**Os01g0739400 (Os01g0739400 protein), Oryza sativa**

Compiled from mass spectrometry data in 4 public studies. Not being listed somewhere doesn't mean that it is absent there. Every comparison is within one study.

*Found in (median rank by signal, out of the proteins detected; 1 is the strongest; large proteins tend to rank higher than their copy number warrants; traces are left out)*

• leaf	#2200 of 7500 (3 studies, 1400 to 3400)
• seed	#2400 of 6000 (1 study)
• shoot (Oryza sativa with Rhizoctonia solani)	#2800 of 4300 (1 study)
• shoot	#2900 of 4300 (1 study)